# Ttc1 (Tetratricopeptide repeat protein 1) in Rattus norvegicus

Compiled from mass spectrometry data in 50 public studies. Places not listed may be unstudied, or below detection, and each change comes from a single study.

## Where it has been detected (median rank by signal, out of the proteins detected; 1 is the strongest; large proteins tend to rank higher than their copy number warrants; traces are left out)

• trigeminal ganglion  rank 940 of 4800 (1 study)
• heart primordium  rank 1400 of 7200 (1 study)
• cerebellar white matter  rank 1200 of 4900 (1 study)
• primitive heart tube  rank 1700 of 7100 (1 study)
• PC12 cells  rank 1200 of 3700 (2 studies, 890 to 1600)
• lung  rank 1900 of 7600 (2 studies, 980 to 2800)
• cerebellum molecular layer  rank 1600 of 5100 (1 study)
• spermatids  rank 1500 of 4200 (1 study)
• spermatocytes  rank 1700 of 4300 (1 study)
• cardiac fibroblasts  rank 1400 of 2800 (1 study)
• cardiomyocytes  rank 1600 of 4000 (3 studies, 1500 to 2100)
• cultured neuronal cells  rank 2100 of 6300 (1 study)
• testis  rank 1800 of 4400 (2 studies, 1800 to 1900)
• medial prefrontal cortex  rank 1800 of 4500 (1 study)
• heart left ventricle  rank 1800 of 3900 (1 study)
• hippocampus  rank 2000 of 4800 (7 studies, 1600 to 2900)
• right atrium  rank 2200 of 5700 (1 study)
• spinal cord  rank 2500 of 6700 (2 studies, 1200 to 3800)
• thymus  rank 1900 of 3800 (1 study)
• oligodendrocyte precursor cells  rank 1800 of 3400 (1 study)
• left ventricle  rank 2300 of 5400 (1 study)
• left atrium  rank 2400 of 5600 (1 study)
• right ventricle  rank 2300 of 5300 (1 study)
• frontal cortex  rank 2500 of 5800 (2 studies, 2300 to 2600)
• neurointermediate lobe of pituitary  rank 2800 of 7400 (2 studies, 2800 to 2900)
• heart  rank 2200 of 4500 (6 studies, 840 to 2500)
• cortical neurons  rank 2300 of 4700 (1 study)
• RCS cells  rank 2000 of 3400 (1 study)
• kidney  rank 3000 of 7300 (3 studies, 2400 to 3800)
• medial amygdala  rank 2400 of 4500 (1 study)
• submandibular gland  rank 2500 of 4700 (1 study)
• bone marrow mesenchymal stromal cells  rank 3200 of 7300 (1 study)
• NR8383 cells  rank 3100 of 6000 (1 study)
• INS-1 cells  rank 2900 of 5000 (1 study)
• astrocytes  rank 2500 of 3700 (1 study)
• INS-1E cells  rank 3600 of 6300 (2 studies, 1400 to 5800)
• glomerulus  rank 3700 of 6200 (1 study)
• kidney tubules  rank 4000 of 5900 (1 study)

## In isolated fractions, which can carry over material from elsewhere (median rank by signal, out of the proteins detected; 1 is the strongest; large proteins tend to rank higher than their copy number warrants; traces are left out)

• L6 myoblasts, membranes  rank 1800 of 6200 (1 study)

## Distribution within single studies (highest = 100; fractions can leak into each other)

• testis 100, lung 51, kidney 46, skeletal muscle 40
• fractions of INS-1E cells: cytoplasm 100, whole 28, membranes 13, nucleus 7

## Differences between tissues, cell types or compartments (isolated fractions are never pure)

• Rattus norvegicus INS-1E cells; cytoplasm vs total lysate: 2.8-fold higher (n=3)
• Rattus norvegicus; testis vs kidney: 2.2-fold higher (n=4)

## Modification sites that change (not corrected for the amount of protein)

• S23 phosphorylation (Q66H09): differentiated rat L6 myotubes; thapsigargin vs untreated: 1.6-fold higher (n=4)
• S23 phosphorylation (Q66H09): differentiated rat L6 myotubes; hyperosmotic stress vs untreated: 2.4-fold higher (n=3)
• S28 phosphorylation (Q66H09): differentiated rat L6 myotubes; hyperosmotic stress vs untreated: 4-fold higher (n=3)
• S31 phosphorylation (Q66H09): differentiated rat L6 myotubes; aripiprazole vs untreated: 1.6-fold higher (n=4)
• S31 phosphorylation (Q66H09): differentiated rat L6 myotubes; hyperosmotic stress vs untreated: 4-fold higher (n=3)